Title: DNA-directed RNA polymerase II subunit RPB4 (Polr2d), Mus musculus [Q9D7M8]

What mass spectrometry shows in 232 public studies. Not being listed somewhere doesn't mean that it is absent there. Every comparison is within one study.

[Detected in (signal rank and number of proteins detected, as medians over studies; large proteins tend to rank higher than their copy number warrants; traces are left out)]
- MII oocytes — #470 of 3000 (3 studies, 330 to 540)
- orthotopic ovarian tumor — #270 of 930 (1 study)
- morula — #540 of 3300 (3 studies, 400 to 710)
- 4-cell embryo — #430 of 2000 (3 studies, 370 to 610)
- oocytes and preimplantation embryos — #500 of 2600 (1 study)
- 2-cell embryo — #490 of 1800 (2 studies, 380 to 600)
- metaphase II oocytes — #480 of 1600 (1 study)
- 1-cell embryo — #550 of 2000 (2 studies, 410 to 680)
- fetal liver HSPCs — #750 of 3800 (1 study)
- full-grown oocytes — #720 of 3200 (2 studies, 440 to 1000)
- 8-cell embryo — #560 of 1900 (4 studies, 400 to 690)
- Hepa 1-6 cells — #1000 of 6100 (2 studies, 660 to 1400)
- mast cells — #1200 of 6600 (1 study)
- E0771 cells — #1400 of 6000 (1 study)
- femur — #1500 of 6200 (1 study)
- oocytes — #890 of 2000 (6 studies, 210 to 1200)
- germinal vesicle oocytes — #780 of 1600 (1 study)
- forearm bone — #1600 of 6400 (1 study)
- blastocyst — #1100 of 3100 (4 studies, 780 to 1300)
- pelvis — #1700 of 6100 (1 study)
- ovary — #2000 of 7900 (1 study)
- pancreatic cancer cells — #1900 of 7100 (1 study)
- retinal progenitor cells — #1600 of 4700 (1 study)
- iKras PDAC cells — #1700 of 5100 (1 study)
- neuroblastoma tumor — #2200 of 8200 (2 studies, 1700 to 2700)
- late 2-cell embryo — #1800 of 5200 (2 studies, 390 to 3200)
- pre-B cells — #1400 of 3000 (2 studies, 1100 to 1600)
- microglia — #2000 of 6300 (7 studies, 1400 to 4400)
- neocortex — #1800 of 5100 (1 study)
- CD8+ T cells — #2300 of 7100 (7 studies, 1500 to 4900)
- splenic red pulp macrophages — #2200 of 6400 (1 study)
- spleen — #2500 of 8100 (7 studies, 1200 to 5000)
- leukemia stem cells — #2200 of 6100 (2 studies, 1500 to 2800)
- intestine — #2500 of 7800 (2 studies, 2400 to 2500)
- cortical GFP-negative cells — #1800 of 3900 (2 studies, 1600 to 2000)
- skeletal muscle — #2500 of 7500 (2 studies, 1800 to 3300)
- hematopoietic progenitor cells — #2400 of 6600 (1 study)
- embryonic stem cells — #2200 of 5300 (19 studies, middle half 1800 to 2700)
- neural stem cells — #2400 of 6500 (2 studies, 2100 to 2700)
- intestinal crypts — #1900 of 4100 (1 study)
- glomerulus — #2600 of 7400 (2 studies, 1900 to 3400)
- cortical neurons (Mus musculus with West Nile virus) — #2100 of 4800 (1 study)
- blood progenitor cells — #2800 of 8300 (1 study)
- embryo — #2400 of 5400 (2 studies, 1900 to 2900)
- peritoneal macrophages — #2700 of 6800 (1 study)
- MEF cells — #2400 of 5100 (1 study)
- mIMCD3 cells — #2400 of 5400 (1 study)
- NIH-3T3 cells — #2700 of 6800 (2 studies, 1500 to 4000)
- spermatocytes — #2800 of 7000 (1 study)
- astrocytes — #2800 of 6800 (2 studies, 2500 to 3000)
- mammary tumor cells — #1800 of 2700 (1 study)
- thymus — #3100 of 7900 (2 studies, 2400 to 3700)
- mini-oocytes — #2700 of 6000 (1 study)
- colon epithelium (Mus musculus with Citrobacter rodentium) — #2800 of 6300 (1 study)
- round spermatids — #2800 of 6100 (2 studies, 1900 to 3700)
- γδT17 cells — #2800 of 6100 (1 study)
- BMA3.1A7 cells — #2700 of 5500 (1 study)
- activated B cells — #3200 of 7800 (2 studies, 2000 to 4300)
- kidney medullary cells — #2300 of 4200 (1 study)
- CD4+ T cells — #2800 of 6100 (5 studies, 1400 to 4400)
- preCFU-E bone marrow progenitors — #2400 of 4400 (1 study)
- hepatocytes — #2600 of 5300 (2 studies, 1600 to 3700)
- spleen T cells — #2100 of 3300 (1 study)
- preMegE bone marrow progenitors — #2400 of 4200 (1 study)
- pluripotent stem cells — #3100 of 7000 (1 study)
- Hoxb8 progenitor cells — #2600 of 4800 (1 study)
- Th2 cells — #3200 of 7200 (1 study)
- colon — #3400 of 8200 (4 studies, 2300 to 4400)
- anterior presomitic mesoderm — #3300 of 7500 (1 study)
- cytotoxic T cells — #3100 of 6600 (5 studies, 2400 to 3800)
- kidney glomerulus — #3600 of 8800 (1 study)
- RAW264.7 cells — #2800 of 5100 (2 studies, 2700 to 2900)
- bone marrow neutrophils — #2400 of 3700 (2 studies, 2300 to 2500)
- bone marrow-derived macrophages — #3200 of 6400 (4 studies, 3000 to 4000)
- BV-2 cells — #3300 of 7100 (2 studies, 3200 to 3500)
- gastruloids — #2800 of 5000 (1 study)
- cortical cultures — #2600 of 4200 (1 study)
- calvaria — #2700 of 4600 (1 study)
- CGR8 cells — #3100 of 6000 (1 study)
- posterior presomitic mesoderm — #3500 of 7400 (1 study)
- marginal zone B cells — #2900 of 4900 (1 study)
- splenic marginal zone B cells — #2900 of 4900 (1 study)
- bone marrow pro/pre-B cells — #2600 of 4200 (1 study)
- somites — #3500 of 7500 (1 study)
- jejunum — #3600 of 7600 (2 studies, 1000 to 6200)
- retina — #3000 of 5400 (2 studies, 2100 to 3900)
- intestinal epithelial cells — #3500 of 7300 (1 study)
- spinal cord stem cell cultures — #3600 of 7700 (1 study)
- spleen B cells — #3000 of 5300 (1 study)
- spermatogonia — #3200 of 5900 (2 studies, 2500 to 3900)
- T cells — #3400 of 6800 (2 studies, 3200 to 3700)
- fibroblasts — #3400 of 6400 (2 studies, 2200 to 4500)
- C2C12 myotubes — #3100 of 5300 (2 studies, 1900 to 4200)
- small intestine — #3500 of 6900 (1 study)
- T-cell blasts — #2700 of 4100 (1 study)
- LM3 cells — #3200 of 5800 (1 study)
- peritoneal exudate cells — #2900 of 4700 (1 study)
- peritoneal mast cells — #2900 of 4700 (1 study)
- cerebral cortex — #3500 of 6500 (2 studies, 3100 to 3800)
- MutuDC cells — #3500 of 6400 (1 study)
- liver — #3500 of 6400 (12 studies, middle half 3200 to 4500)
- immortalized bone marrow-derived macrophages — #3100 of 5100 (3 studies, 2300 to 3600)
- B16-F10 cells — #3700 of 7400 (1 study)
- embryonic fibroblasts — #3500 of 6600 (12 studies, middle half 2500 to 4000)
- activated splenocytes — #3100 of 5000 (1 study)
- cortical neurons — #3300 of 5800 (4 studies, 1700 to 4300)
- immortalized macrophages — #3100 of 4900 (1 study)
- primary myoblasts — #3200 of 5000 (2 studies, 2800 to 3600)
- skin fibroblasts — #3300 of 5400 (1 study)
- colon epithelial cells — #3700 of 6800 (3 studies, 3200 to 4900)
- brain endothelial cells — #3400 of 5500 (1 study)
- lung tumor — #3100 of 4400 (1 study)
- small cell lung cancer cells — #3500 of 5700 (1 study)
- testis — #4100 of 7800 (4 studies, 2700 to 6300)
- gonadal white adipocytes — #4000 of 7600 (1 study)
- muscle stem cells — #3500 of 5900 (2 studies, 2600 to 4500)
- spinal cord macrophages — #4300 of 8400 (1 study)
- lung — #3700 of 6300 (7 studies, 3100 to 5400)
- head — #3600 of 5800 (1 study)
- embryo head — #4100 of 7400 (1 study)
- heart — #3800 of 6000 (2 studies, 3300 to 4300)
- kidney — #4400 of 7900 (5 studies, 2700 to 6500)
- AML cells — #3700 of 5600 (1 study)
- B cells — #4100 of 6800 (2 studies, 3600 to 4700)
- lung fibroblasts — #4300 of 7100 (1 study)
- cerebellum — #4200 of 6800 (2 studies, 4000 to 4500)
- epididymal white adipose tissue — #4000 of 6100 (2 studies, 3300 to 4800)
- MIN6 cells — #4800 of 8300 (1 study)
- cardiac outflow tract — #4200 of 6200 (1 study)
- brain — #4800 of 7800 (5 studies, 3400 to 5800)
- MH22a cells — #4300 of 6300 (1 study)
- ML-1 cells — #4600 of 7100 (1 study)
- diaphragm — #4300 of 6100 (1 study)
- forebrain — #4800 of 7600 (1 study)
- liver sinusoidal endothelial cells — #4500 of 6500 (1 study)
- hippocampus — #5200 of 7900 (2 studies, 4800 to 5500)
- thalamus — #5500 of 8800 (1 study)

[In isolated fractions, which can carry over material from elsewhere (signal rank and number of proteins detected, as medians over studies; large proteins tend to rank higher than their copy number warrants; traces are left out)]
- liver, nucleus — #610 of 2800 (1 study)
- liver, pericentric heterochromatin — #580 of 2100 (1 study)
- brain, nucleus — #700 of 3100 (1 study)
- brain, pericentric heterochromatin — #680 of 2800 (1 study)
- embryonic stem cells, nucleus — #920 of 4900 (2 studies, 600 to 1200)
- embryonic stem cells, chromatin — #1300 of 7900 (1 study)

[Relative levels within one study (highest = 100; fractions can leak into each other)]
- late 2-cell embryo 100, 4-cell embryo 85, morula 66, 8-cell embryo 63, down to blastocyst 27
- microglia 100, BV-2 cells 74
- fractions of neural stem cells: nucleus 100, cytosol 59, whole 37

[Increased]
- primary B cells from mouse lymph nodes; activated vs naive: 3.7× (n=3)
- B cells purified from lymph nodes of adult C57BL/6 mice; anti-CD40 + IL-4 (40 h) vs naive: 1.9× (n=3)
- B cells purified from lymph nodes of adult C57BL/6 mice; anti-IgM (40 h) vs naive: 2.7× (n=3)
- B cells purified from lymph nodes of adult C57BL/6 mice; anti-IgM + anti-CD40 (40 h) vs naive: 2.8× (n=3)
- B cells purified from lymph nodes of adult C57BL/6 mice; anti-IgM + anti-CD40 + IL-4 (40 h) vs naive: 2.3× (n=3)
- B cells purified from lymph nodes of adult C57BL/6 mice; anti-IgM + IL-4 (40 h) vs naive: 2.1× (n=3)
- EpCAM+ colonic epithelial cells sorted from distal colon of C57BL/6 mice; CRM12 C. rodentium-attached cells (6 dpi) vs uninfected: 1.3× (n=3)
- oocytes isolated from mouse ovaries; postnatal day 10 vs day 5: 2.2× (n=6)
- oocytes isolated from mouse ovaries; postnatal day 15 vs day 10: 3× (n=6)

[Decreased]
- B cells purified from lymph nodes of adult C57BL/6 mice; anti-CD40 (40 h) vs naive: 1.6× (n=3)
- blastocysts from C57BL/6J female x PWK/PhJ male mice, cultured in vitro from 8-cell embryos vs full-grown oocytes of C57BL/6J female mice; blastocyst vs full-grown oocyte: 1.9× (n=2)
- membrane fraction of bone marrow cells from INR leukemic mice co-cultured with bone marrow endothelial cells; Compound 27 Elovl1 inhibitor (7 days) vs vehicle: 2.2× (n=3)
- brain of C57BL/6J mice; 4 weeks vs 1 week of age: 1.6× (n=9)
- primary CD4+ T cells from mice transduced with a Foxk1 vector vs primary CD4+ T cells from mice transduced with an empty vector; FOXK1 overexpression vs empty vector, both activated with CD3/CD28 for 48 h: 1.8× (n=4)
- primary CD4+ T cells from mice transduced with an empty vector; CD3/CD28 activation for 48 h vs non-stimulated, empty vector: 1.7× (n=4)
- CD8+ T cells from wild-type mice; CD3/CD28 stimulation for 48 h vs not stimulated, Foxk1 knockout: 2.1× (n=4)
- post-nuclear supernatant of doxycycline-induced Cas9 mouse embryonic fibroblasts; Wdr7 knockout vs control sgRNA: 2.6× (n=4)
- immortalized bone-marrow-derived macrophages from mice; Pam3CSK4 priming then transfected Kdo2-lipid A vs untreated: 2.1× (n=3)
- whole lenses of postnatal day 1 C57BL/6J mice vs whole lenses of embryonic day 15.5 C57BL/6J mice; postnatal day 1 vs embryonic day 15.5, wild type: 1.5× (n=3)
- cultured primary mouse mast cells; IgE, IL-4 and IL-33 vs untreated: 1.7× (n=4)
- mouse MIN6 pancreatic beta-cells; Tmed6 knockdown vs control: 1.6× (n=4)
- oocyte-like cells (mini-oocytes) induced in culture from mouse embryonic stem cells vs fully grown oocytes collected from ovaries of mice; 4F mini-oocytes (day 21) vs in vivo fully grown oocytes: 5.1× (n=3)
- oocyte-like cells (mini-oocytes) induced in culture from mouse embryonic stem cells vs fully grown oocytes collected from ovaries of mice; 8F mini-oocytes (day 21) vs in vivo fully grown oocytes: 6.3× (n=3)
- mouse NIH/3T3 fibroblasts; cycloheximide vs control: 2.3× (n=4)
- primary hepatocytes isolated from liver of adult male C57BL/6NTac mice and 2D-cultured vs liver of adult male C57BL/6NTac mice; 24 h 2D culture of primary hepatocytes vs whole liver: 1.9× (n=8)
- primary myoblasts isolated from mouse gastrocnemius muscle and expanded in culture; ERK inhibitor (24 h) vs DMSO: 2.2× (n=3)
- sorted male germ cells from mouse testis; round spermatids vs late diplotene spermatocytes: 2.6× (n=3)
- splenic B cells from adult C57BL/6J mice; fluvastatin pre-treatment vs none, both LPS + IL-4 in normal medium: 2.9× (n=4)

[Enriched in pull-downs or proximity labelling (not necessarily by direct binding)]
- immunoprecipitates from mouse DPY30-mAID embryonic stem cells; anti-RNAPII pull-down vs IgG control, DMSO-treated cells: 17× (n=3)
- immunoprecipitates from mouse DPY30-mAID embryonic stem cells; anti-RNAPII pull-down vs IgG control, auxin-treated cells (8 h): 19× (n=3)
- anti-pSer2-RNAPII immunoprecipitates from mouse embryonic fibroblasts vs anti-IgG control immunoprecipitates from mouse embryonic fibroblasts; pSer2-RNAPII pull-down vs IgG control: quantified only in pSer2-RNAPII IP (n=3)

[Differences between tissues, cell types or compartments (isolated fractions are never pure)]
- Mus musculus; brain capillary fraction vs whole brain lysate: 1.8× higher (n=4)
- FACS-sorted cells from mouse embryonic stem cell-derived gastruloids; RFP-positive vs reporter-negative cells: 1.7× lower (n=3)
- mouse neural stem cells; nucleus vs whole cell input: 2.5× higher (n=4)